# Protein LEG1 homolog (LEG1), Homo sapiens

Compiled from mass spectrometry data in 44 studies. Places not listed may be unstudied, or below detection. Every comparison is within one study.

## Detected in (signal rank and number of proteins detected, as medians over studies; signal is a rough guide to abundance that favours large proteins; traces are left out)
saliva [#41 of 520 (15 studies, middle half 26 to 53)]
sputum [#74 of 960 (5 studies, 39 to 170)]
saliva (microbial community with Homo sapiens) [#130 of 1200 (2 studies, 34 to 220)]
nasal secretions [#140 of 1400 (1 study)]
dental calculus (microbial community with Homo sapiens) [#39 of 78 (3 studies, 18 to 43)]
upper respiratory tract swabs (Homo sapiens with Severe acute respiratory syndrome coronavirus 2) [#160 of 1200 (1 study)]
bronchoalveolar lavage fluid [#260 of 1800 (5 studies, 98 to 2600)]
dental plaque (microbial community with Homo sapiens) [#310 of 2500 (1 study)]
feces (microbial community with Homo sapiens) [#290 of 550 (1 study)]
gingival crevicular fluid (Homo sapiens with microbial community) [#1200 of 2500 (1 study)]
nasal mucosa [#1700 of 4000 (1 study)]
pancreatic neuroendocrine neoplasm [#4100 of 7000 (1 study)]
colon organoids [#4400 of 7500 (1 study)]

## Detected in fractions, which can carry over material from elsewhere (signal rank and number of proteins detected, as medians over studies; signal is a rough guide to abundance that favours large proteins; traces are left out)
dental calculus, insoluble fraction (microbial community with Homo sapiens) [#21 of 290 (1 study)]
salivary pellicle, 3-min pellicle [#60 of 350 (1 study)]
saliva, extracellular vesicles [#150 of 1100 (1 study)]
salivary pellicle, pellicle [#110 of 450 (1 study)]
bronchoalveolar lavage fluid, depleted of abundant proteins [#200 of 1200 (2 studies, 180 to 210)]

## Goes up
albumin-depleted amniotic fluid from pregnant women | about 31-33 weeks vs about 20 weeks of gestation | 29-fold (n=7)
albumin-depleted amniotic fluid from pregnant women | about 31-33 weeks vs about 26 weeks of gestation | 14-fold (n=7)
stimulated whole saliva pooled from healthy adult volunteers | 0.22 um filtration vs non-processed | 6.7-fold (n=3)
stimulated whole saliva pooled from healthy adult volunteers | 0.45 um filtration vs non-processed | 5.5-fold (n=3)
stimulated whole saliva pooled from healthy adult volunteers | pasteurization (65 C, 30 min) vs non-processed | 5.2-fold (n=3)
saliva of adults with stage III grade C periodontitis | 6 months after non-surgical periodontal treatment vs before treatment | 1.8-fold (n=10)
sputum of adults and adolescents | primary ciliary dyskinesia vs cystic fibrosis before therapy | 4.9-fold (n=29)
sputum of adults and adolescents | primary ciliary dyskinesia vs cystic fibrosis on elexacaftor/tezacaftor/ivacaftor therapy | 4.3-fold (n=29)